== Cecal metabolome of gnotobiotic mice infected with toxigenic Clostridioides difficile R20291 versus uninfected mice ==

Germ-free Swiss Webster mice carrying three defined gut bacteria were infected for five days with wild-type C. difficile R20291 or were left uninfected. R20291 is a hypervirulent strain that produces toxins TcdA, TcdB and the binary toxin CDT. These toxins damage the colonic epithelium and cause inflammation and diarrhea. Lumen metabolites were profiled by GC-TOF mass spectrometry.

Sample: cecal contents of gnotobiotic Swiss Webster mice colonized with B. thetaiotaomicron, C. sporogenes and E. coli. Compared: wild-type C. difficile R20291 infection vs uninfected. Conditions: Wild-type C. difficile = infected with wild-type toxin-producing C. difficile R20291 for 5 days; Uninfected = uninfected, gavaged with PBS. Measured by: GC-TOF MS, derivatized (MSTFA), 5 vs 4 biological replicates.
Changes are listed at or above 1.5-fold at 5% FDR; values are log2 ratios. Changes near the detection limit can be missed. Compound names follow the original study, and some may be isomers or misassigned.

Of 217 compounds tested, 14 were higher and 29 lower in “Wild-type C. difficile” than in “Uninfected”.

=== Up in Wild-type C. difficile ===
1-Kestose: +5.9, 5/5 agree; Maltotriose: +4.3, 5/5 agree; Galactinol: +4.0, 5/5 agree; Gentiobiose: +2.5, 5/5 agree; Sucrose: +2.5, 5/5 agree; 2-Aminobutyric acid: +2.3, 5/5 agree; Melibiose: +2.0, 5/5 agree; Allantoic acid: +1.8, 5/5 agree; Fructose: +1.8, 5/5 agree; Tagatose: +1.1, 5/5 agree; Cholesterol: +1.1, 5/5 agree; Pyruvic acid: +1.0, 5/5 agree; Ornithine: +0.9, 5/5 agree; Uric acid: +0.8, 5/5 agree.

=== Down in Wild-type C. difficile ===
Arabitol: -5.4, 5/5 agree; Xylitol: -5.3, 5/5 agree; Lyxitol: -5.0, 5/5 agree; 2-Hydroxyglutaric acid: -3.6, 5/5 agree; Levoglucosan: -3.6, 5/5 agree; N-Acetylaspartic acid: -3.5, 5/5 agree; Pentitol: -3.4, 5/5 agree; Oleic acid: -3.4, 5/5 agree; Orotic acid: -2.9, 5/5 agree; Succinic acid: -2.9, 5/5 agree; Malic acid: -2.7, 5/5 agree; Glycerol 2-phosphate: -2.0, 5/5 agree.
Ethanolamine phosphate: -1.7, 5/5 agree; Aspartic acid: -1.5, 5/5 agree; Nicotinic acid: -1.5, 5/5 agree; Mucic acid: -1.3, 5/5 agree; Homocystine: -1.3, 5/5 agree; Fumaric acid: -1.2, 5/5 agree; Pentonic acid: -1.2, 5/5 agree; Glutaric acid: -1.1, 5/5 agree; Ribonic acid: -1.1, 5/5 agree; Ferulic acid: -1.0, 5/5 agree; Glutamic acid: -1.0, 5/5 agree; Parabanic acid: -0.9, 5/5 agree.
2,5-Dihydroxypyrazine: -0.9, 5/5 agree; Pyroglutamic acid: -0.9, 5/5 agree; Pinitol: -0.8, 5/5 agree; Citrulline: -0.8, 5/5 agree; Diglycerol: -0.7, 5/5 agree.

Undigested dietary carbohydrates such as 1-kestose, maltotriose, galactinol, sucrose and melibiose are much higher with toxigenic infection. Sugar alcohols and the TCA-cycle acids succinate, malate and fumarate are lower, pointing to reduced community fermentation. Two of the infected samples were feces rather than cecal contents, because cecal material was limited in this hypervirulent infection.